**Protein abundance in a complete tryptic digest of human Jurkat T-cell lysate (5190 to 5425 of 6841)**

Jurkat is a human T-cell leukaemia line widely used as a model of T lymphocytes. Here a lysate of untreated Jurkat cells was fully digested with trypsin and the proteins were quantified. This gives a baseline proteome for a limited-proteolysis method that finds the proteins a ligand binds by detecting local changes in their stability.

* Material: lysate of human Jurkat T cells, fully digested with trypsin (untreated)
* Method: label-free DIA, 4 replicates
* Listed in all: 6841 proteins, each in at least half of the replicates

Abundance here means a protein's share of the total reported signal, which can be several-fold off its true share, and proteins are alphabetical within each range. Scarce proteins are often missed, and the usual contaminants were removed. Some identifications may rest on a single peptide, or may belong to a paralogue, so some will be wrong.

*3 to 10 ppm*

* ABCB10
* ABCB7
* ABL2
* ABT1
* ACAP3
* ACSS2
* ACTR6
* AFTPH
* AGA
* AGTPBP1
* AK1
* AKR1C1
* ALDH3A2
* ALG8
* ANAPC15
* ANAPC16
* ANKH
* ANKRD50
* AP5B1
* APOL2
* ARFRP1
* ARMC7
* ARSK
* ASB3
* ATAD3B
* ATG4A
* ATP6V0A2
* BAG4
* BANP
* BAP1
* BBX
* BLTP3A
* BMI1
* BOLA3
* BPHL
* BRD9
* BTBD2
* C4orf33
* CASTOR2
* CBR1
* CCM2
* CCNL2
* CD58
* CDH2
* CDK4
* CENPB
* CEP350
* CFAP410
* CFAP418
* CLIP2
* CLIP4
* CMBL
* CMIP
* COPRS
* COQ6
* COX11
* CPTP
* CRTC1
* CSNK1G1
* CWF19L2
* DAB2
* DNAL1
* DOK2
* DPM1
* DSP
* DSTYK
* DYNC2I2
* E2F4
* ELL
* ENGASE
* EP400P1
* FAM3C
* FBXL12
* FBXL8
* FBXO30
* FBXO42
* FDX2
* FGFR1OP2
* FHIT
* FPGT
* FSD1L
* FTL
* FXYD2
* G6PC3
* GADD45GIP1
* GAS7
* GFER
* GFOD2
* GGA3
* GHITM
* GID4
* GTPBP10
* HEATR5A
* HECTD4
* HENMT1
* HIRA
* HLCS
* HOMER3
* HS2ST1
* IDH3G
* ING3
* ITPK1
* KANK2
* KANSL1
* KANSL3
* KBTBD6
* KDM1B
* KIFAP3
* KMT2A
* KRT18
* LATS1
* LDAF1
* LEMD3
* LIPT2
* LRCH4
* LY9
* MAP3K7
* MAPDA
* MAPK8IP3
* MDM4
* MED11
* MED26
* MED29
* MEF2A
* MGA
* MID1IP1
* MIEF1
* MIER3
* MINK1
* MITD1
* MPPED1/MPPED2
* MRM1
* MRPL28
* MSRB2
* MT2A
* MTHFR
* MTMR2
* MYL4
* MYO9A
* NAA16
* NARF
* NAT1
* NCDN
* NDUFA12
* NDUFS6
* NFATC1
* NGRN
* OAT
* OSCP1
* OTUD5
* P3H1
* PAAT
* PAM16
* PANK2
* PDCD7
* PDZD11
* PHC1
* PHF14
* PI4KB
* PKN2
* PLEKHA7
* PLEKHG2
* POLR3G
* PRKAR2B
* PRORP
* PRR14L
* PSTPIP1
* PTRH2
* PUS7L
* PYGO2
* RAD54L2
* RASAL1
* RBFOX2
* RBM12B
* RBSN
* RCC1L
* RCHY1
* RETREG3
* RGS19
* RHOT1
* RPP14
* RUBCN
* RUSF1
* SCYL3
* SDF2
* SEL1L
* SELENOT
* SH3BP2
* SIRPG
* SIRT3
* SLC12A9
* SLC25A17
* SLC25A22
* SLC39A11
* SMUG1
* SOAT1
* SP2
* SPATS2
* SPICE1
* STXBP4
* SYNJ2
* SYNJ2BP
* TAF5L
* TAP2
* TAPT1
* TASP1
* TENT5C
* TEX264
* TFDP1
* TIMM10B
* TMEM268
* TMEM87A
* TONSL
* TOPORS
* TOR1AIP1
* TRIM38
* TRIP10
* TRMT10A
* TXNL4B
* UBE2Q1
* UQCR10
* USP32
* UTP4
* VPS37A
* WDCP
* WDR75
* WDR83
* XPNPEP3
* XRCC3
* ZC3H18
* ZFYVE1
* ZMYM1
* ZNF24
* ZNF627
* ZNF687
* ZNFX1